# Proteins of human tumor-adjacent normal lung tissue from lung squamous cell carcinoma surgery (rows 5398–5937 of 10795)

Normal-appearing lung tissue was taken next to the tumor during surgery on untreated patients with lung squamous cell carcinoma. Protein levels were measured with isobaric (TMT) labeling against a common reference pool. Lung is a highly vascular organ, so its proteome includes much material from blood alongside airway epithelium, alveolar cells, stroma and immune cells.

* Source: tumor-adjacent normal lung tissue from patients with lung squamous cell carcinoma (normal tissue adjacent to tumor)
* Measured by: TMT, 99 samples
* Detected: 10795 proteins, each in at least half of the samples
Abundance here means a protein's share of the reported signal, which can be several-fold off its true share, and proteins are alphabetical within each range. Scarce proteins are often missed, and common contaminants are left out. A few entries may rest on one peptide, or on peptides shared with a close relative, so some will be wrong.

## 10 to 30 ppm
Symbol,Accession
A2ML1,A8K2U0
ABCB6,Q9NP58
ABCC5,O15440
ABCG1,P45844
ABI2,Q9NYB9
ABT1,Q9ULW3
ACSM3,Q53FZ2
ACTR3B,Q9P1U1
ADAM9,Q13443
ADAMTSL2,Q86TH1
AGAP3,Q96P47
AKAP10,O43572
AKAP17A,Q02040
ALG11,Q2TAA5
ALMS1,Q8TCU4
ANAPC1,Q9H1A4
ANGEL2,Q5VTE6
ANKRD17,O75179
ANKRD52,Q8NB46
ANTXR1,Q9H6X2
APOO,Q9BUR5
AQP3,Q92482
ARAP3,Q8WWN8
ARB2A,Q8WUF8
ARFGEF3,Q5TH69
ARHGAP32,A7KAX9
ARHGAP44,Q17R89
ARID2,Q68CP9
ARID4B,Q4LE39
ARL6,Q9H0F7
AS3MT,Q9HBK9
ATAD2,Q6PL18
ATL1,Q8WXF7
ATP9A,O75110
ATRAID,Q6UW56
B4GALT4,O60513
BACH1,O14867
BAZ1A,Q9NRL2
BCAS3,Q9H6U6
BORCS8,Q96FH0
BRAF,P15056
BRAP,Q7Z569
BRD1,O95696
BRI3,O95415
BTN3A3,O00478
BYSL,Q13895
C18orf32,Q8TCD1
C3orf38,Q5JPI3
C7orf25,Q9BPX7
CABIN1,Q9Y6J0
CAMKK2,Q96RR4
CAMSAP1,Q5T5Y3
CAPN5,O15484
CARD8,Q9Y2G2
CCDC86,Q9H6F5
CCDC97,Q96F63
CCDC9B,Q6ZUT6
CCL5,P13501
CCNT1,O60563
CD101,Q93033
CD48,P09326
CD58,P19256
CDK1,P06493
CDK5RAP2,Q96SN8
CDK7,P50613
CDYL,Q9Y232
CEP170B,Q9Y4F5
CEP290,O15078
CEP78,Q5JTW2
CFAP36,Q96G28
CHD1L,Q86WJ1
CHD8,Q9HCK8
CHD9,Q3L8U1
CHRDL1,Q9BU40
CIAO2A,Q9H5X1
CIAO3,Q9H6Q4
CILP,O75339
CIZ1,Q9ULV3
CLP1,Q92989
CMC1,Q7Z7K0
CMSS1,Q9BQ75
CNDP1,Q96KN2
CNIH4,Q9P003
CNOT11,Q9UKZ1
CNOT7,Q9UIV1
CNST,Q6PJW8
COIL,P38432
COQ6,Q9Y2Z9
CPZ,Q66K79
CROT,Q9UKG9
CRTC2,Q53ET0
CRYBG2,Q8N1P7
CTH,P32929
CTSF,Q9UBX1
CYB5R4,Q7L1T6
CYP1B1,Q16678
CYTH3,O43739
DAAM1,Q9Y4D1
DCAKD,Q8WVC6
DCP1A,Q9NPI6
DCP1B,Q8IZD4
DDR1,Q08345
DDX54,Q8TDD1
DDX56,Q9NY93
DGKZ,Q13574
DHODH,Q02127
DHX37,Q8IY37
DHX8,Q14562
DMAC2L,Q99766
DMAP1,Q9NPF5
DNAJB9,Q9UBS3
DOHH,Q9BU89
DOP1B,Q9Y3R5
DPCD,Q9BVM2
DPY19L1,Q2PZI1
DSN1,Q9H410
DUSP12,Q9UNI6
DUSP16,Q9BY84
DUSP22,Q9NRW4
EFNB1,P98172
ELMO3,Q96BJ8
ELOVL1,Q9BW60
EMC3,Q9P0I2
ENGASE,Q8NFI3
ENSG00000255529,ENSG00000255529
EPDR1,Q9UM22
ERCC2,P18074
ERGIC2,Q96RQ1
ETV6,P41212
FAIM,Q9NVQ4
FAM177A1,Q8N128
FAM241A,Q8N8J7
FAM98C,Q17RN3
FBXO2,Q9UK22
FBXO3,Q9UK99
FBXO6,Q9NRD1
FCGR2B,P31994
FGGY,Q96C11
FILIP1,Q7Z7B0
FKBP14,Q9NWM8
FLI1,Q01543
FMO1,Q01740
FRZB,Q92765
GALNT3,Q14435
GAMT,Q14353
GATB,O75879
GIGYF1,O75420
GK,P32189
GNA12,Q03113
GNB5,O14775
GNG7,O60262
GOLT1B,Q9Y3E0
GPALPP1,Q8IXQ4
GPSM1,Q86YR5
GRB7,Q14451
GRK5,P34947
GRK6,P43250
GSPT2,Q8IYD1
GSTM5,P46439
GTF2E2,P29084
HAUS6,Q7Z4H7
HBM,Q6B0K9
HELZ2,Q9BYK8
HERC6,Q8IVU3
HID1,Q8IV36
HIRIP3,Q9BW71
HLCS,P50747
HOMER1,Q86YM7
HSD11B1,P28845
HSPBAP1,Q96EW2
HTRA3,P83110
IFT57,Q9NWB7
IFT74,Q96LB3
IGHV1-24,A0A0C4DH33
IGHV1-3,A0A0C4DH29
IGHV3-20,A0A0C4DH32
IGHV3-23,P01764
IGHV3-30,P01768
IGHV3-64,A0A075B6Q5
IGHV4-34,P06331
IGKV1-16,P04430
IGLL1,P15814
IGLV1-44,P01699
IGSF6,O95976
IGSF8,Q969P0
IMP4,Q96G21
INTS11,Q5TA45
INTS4,Q96HW7
INTS6,Q9UL03
INTS8,Q75QN2
IP6K1,Q92551
IPO13,O94829
IRAK1,P51617
IRF4,Q15306
IRF5,Q13568
ITGA4,P13612
ITM2B,Q9Y287
ITPKB,P27987
IVNS1ABP,Q9Y6Y0
KCTD14,Q9BQ13
KHNYN,O15037
KIAA0319L,Q8IZA0
KIAA0513,O60268
KIAA0930,Q6ICG6
KIF5A,Q12840
KLHDC10,Q6PID8
KRR1,Q13601
KSR1,Q8IVT5
KSR2,Q6VAB6
KXD1,Q9BQD3
L2HGDH,Q9H9P8
LARP4,Q71RC2
LDLR,P01130
LENG8,Q96PV6
LEO1,Q8WVC0
LILRB5,O75023
LIMK2,P53671
LIX1L,Q8IVB5
LMAN2L,Q9H0V9
LOX,P28300
LPL,P06858
LRRC1,Q9BTT6
LRRC41,Q15345
LRRC8C,Q8TDW0
LYRM4,Q9HD34
MAD2L1,Q13257
MAEA,Q7L5Y9
MAGI1,Q96QZ7
MAP3K5,Q99683
MAP4K2,Q12851
MAPKAP1,Q9BPZ7
MASP1,P48740
MAZ,P56270
MBD3,O95983
MBOAT2,Q6ZWT7
MCM3AP,O60318
MCUR1,Q96AQ8
MDM1,Q8TC05
MDN1,Q9NU22
MED16,Q9Y2X0
MED18,Q9BUE0
MED22,Q15528
MED23,Q9ULK4
MED24,O75448
MED28,Q9H204
MEF2D,Q14814
MGA,Q8IWI9
MINDY2,Q8NBR6
MITF,O75030
MLH1,P40692
MLYCD,O95822
MMAA,Q8IVH4
MNAT1,P51948
MPC2,O95563
MRPL12,P52815
MRPL15,Q9P015
MRPL16,Q9NX20
MRPL18,Q9H0U6
MRPL20,Q9BYC9
MRPL22,Q9NWU5
MRPL4,Q9BYD3
MRPL40,Q9NQ50
MRPL49,Q13405
MRPL58,Q14197
MRPS30,Q9NP92
MRPS31,Q92665
MRPS6,P82932
MT-ATP8,P03928
MTCL2,O94964
MTIF3,Q9H2K0
MTMR2,Q13614
MTMR3,Q13615
MUL1,Q969V5
MYO10,Q9HD67
MYO9A,B2RTY4
NANP,Q8TBE9
NDC1,Q9BTX1
NDE1,Q9NXR1
NDUFA3,O95167
NDUFAF4,Q9P032
NECTIN1,Q15223
NECTIN3,Q9NQS3
NECTIN4,Q96NY8
NEO1,Q92859
NFYB,P25208
NGLY1,Q96IV0
NLRC4,Q9NPP4
NLRX1,Q86UT6
NME7,Q9Y5B8
NMES1,Q9C002
NMRK1,Q9NWW6
NMT2,O60551
NOB1,Q9ULX3
NOL7,Q9UMY1
NPRL3,Q12980
NRBP2,Q9NSY0
NRGN,Q92686
NRP2,O60462
NSMCE1,Q8WV22
NSMCE3,Q96MG7
NUDT16L1,Q9BRJ7
OASL,Q15646
ORC4,O43929
OTC,P00480
PACS2,Q86VP3
PAFAH2,Q99487
PAK1IP1,Q9NWT1
PANK2,Q9BZ23
PCBD1,P61457
PCF11,O94913
PCMTD1,Q96MG8
PCSK9,Q8NBP7
PEG10,Q86TG7
PEX11B,O96011
PEX3,P56589
PHACTR2,O75167
PHAF1,Q9BSU1
PHC2,Q8IXK0
PHF1,O43189
PHF2,O75151
PHKG2,P15735
PHYH,O14832
PICK1,Q9NRD5
PID1,Q7Z2X4
PIGO,Q8TEQ8
PIH1D1,Q9NWS0
PIK3AP1,Q6ZUJ8
PIK3CD,O00329
PIKFYVE,Q9Y2I7
PIP5K1C,O60331
PITPNC1,Q9UKF7
PITPNM1,O00562
PLA2G15,Q8NCC3
PLAUR,Q03405
PLCL2,Q9UPR0
PLD1,Q13393
PLEK2,Q9NYT0
PMFBP1,Q8TBY8
PNPLA8,Q9NP80
POLD2,P49005
POLR1B,Q9H9Y6
POLR1E,Q9GZS1
POLR2L,P62875
POLR3E,Q9NVU0
POP1,Q99575
POTEI,P0CG38
PPFIBP2,Q8ND30
PPIL2,Q13356
PPP1R14B,Q96C90
PPP3CB,P16298
PRKAB2,O43741
PRKCZ,Q05513
PRTFDC1,Q9NRG1
PSMG3,Q9BT73
PTBP2,Q9UKA9
PTP4A2,Q12974
PTPMT1,Q8WUK0
PTPN21,Q16825
PTPN4,P29074
PTPRG,P23470
PXMP4,Q9Y6I8
QTRT2,Q9H974
RAB11FIP2,Q7L804
RAB24,Q969Q5
RAB5IF,Q9BUV8
RAB6B,Q9NRW1
RABAC1,Q9UI14
RABEPK,Q7Z6M1
RAF1,P04049
RAI1,Q7Z5J4
RALGAPA2,Q2PPJ7
RASA3,Q14644
RASAL2,Q9UJF2
RAVER2,Q9HCJ3
RBM23,Q86U06
RBM28,Q9NW13
RBM4,Q9BWF3
RBM7,Q9Y580
RBMS3,Q6XE24
RC3H2,Q9HBD1
RFESD,Q8TAC1
RFK,Q969G6
RFX1,P22670
RILPL2,Q969X0
RIOX2,Q8IUF8
RIPK3,Q9Y572
RIT1,Q92963
RMND5A,Q9H871
RNF7,Q9UBF6
RNGTT,O60942
ROGDI,Q9GZN7
RPAP1,Q9BWH6
RPS6KB1,P23443
RPTOR,Q8N122
RPUSD2,Q8IZ73
RRP15,Q9Y3B9
RRP8,O43159
RRS1,Q15050
RSBN1L,Q6PCB5
RSRC1,Q96IZ7
RTKN2,Q8IZC4
SAMD4B,Q5PRF9
SAV1,Q9H4B6
SDC2,P34741
SDCCAG8,Q86SQ7
SEC14L4,Q9UDX3
SELENOT,P62341
SEPSECS,Q9HD40
SERINC3,Q13530
SERPINB2,P05120
SFSWAP,Q12872
SGF29,Q96ES7
SGMS1,Q86VZ5
SH3BP4,Q9P0V3
SIPA1L3,O60292
SIRPA,P78324
SLC15A4,Q8N697
SLC16A3,O15427
SLC1A4,P43007
SLC1A5,Q15758
SLC25A46,Q96AG3
SLC27A2,O14975
SLC35B2,Q8TB61
SLC38A10,Q9HBR0
SLC9A1,P19634
SLFN11,Q7Z7L1
SLIT3,O75094
SLU7,O95391
SMAD3,P84022
SMARCAD1,Q9H4L7
SMC2,O95347
SMIM12,Q96EX1
SMPD1,P17405
SMPDL3A,Q92484
SNUPN,O95149
SORL1,Q92673
SOS1,Q07889
SOX2,P48431
SP110,Q9HB58
SPAG8,Q99932
SPOCK2,Q92563
SRGN,P10124
SRPK1,Q96SB4
SRPK2,P78362
SS18,Q15532
STAU2,Q9NUL3
STEEP1,Q9H5V9
STON2,Q8WXE9
STX10,O60499
STX8,Q9UNK0
SUDS3,Q9H7L9
SYF2,O95926
SYTL4,Q96C24
TAOK2,Q9UL54
TAX1BP1,Q86VP1
TBL1X,O60907
TCN1,P20061
TDRD3,Q9H7E2
TECPR2,O15040
TERF2,Q15554
TEX264,Q9Y6I9
TFCP2,Q12800
TFEB,P19484
TFPI,P10646
THADA,Q6YHU6
THG1L,Q9NWX6
TIMMDC1,Q9NPL8
TK2,O00142
TLK2,Q86UE8
TMEM120A,Q9BXJ8
TMEM201,Q5SNT2
TMEM9B,Q9NQ34
TMUB1,Q9BVT8
TNFAIP3,P21580
TNFAIP8L3,Q5GJ75
TOP2A,P11388
TOR1A,O14656
TOR4A,Q9NXH8
TPK1,Q9H3S4
TRAF3IP1,Q8TDR0
TRAF3IP3,Q9Y228
TREM1,Q9NP99
TRMT1,Q9NXH9
TRUB1,Q8WWH5
TSPAN15,O95858
TTC19,Q6DKK2
TTC27,Q6P3X3
TTC33,Q6PID6
TTC39B,Q5VTQ0
TTC7A,Q9ULT0
TUBGCP6,Q96RT7
TXNDC11,Q6PKC3
TYK2,P29597
UBP1,Q9NZI7
UIMC1,Q96RL1
UNC93B1,Q9H1C4
USP19,O94966
USP31,Q70CQ4
USP48,Q86UV5
USP6NL,Q92738
UTP23,Q9BRU9
UTP4,Q969X6
UTP6,Q9NYH9
UVRAG,Q9P2Y5
VAV3,Q9UKW4
VEZF1,Q14119
VMA22,Q96NT0
VPS13B,Q7Z7G8
WARS2,Q9UGM6
WDFY3,Q8IZQ1
WDHD1,O75717
WDR4,P57081
WDR41,Q9HAD4
WDR45B,Q5MNZ6
WDR55,Q9H6Y2
WDR6,Q9NNW5
WDR70,Q9NW82
WIZ,O95785
WWC1,Q8IX03
XIRP1,Q702N8
XPNPEP3,Q9NQH7
XYLB,O75191
YEATS4,O95619
YIF1A,O95070
YJU2,Q9BW85
YPEL5,P62699
ZBED1,O96006
ZBTB7A,O95365
ZDHHC13,Q8IUH4
ZDHHC5,Q9C0B5
ZEB2,O60315
ZFAND2B,Q8WV99
ZFHX3,Q15911
ZHX2,Q9Y6X8
ZNF106,Q9H2Y7
ZNF143,P52747
ZNF24,P17028
ZNF451,Q9Y4E5
ZNF593,O00488
ZNRF2,Q8NHG8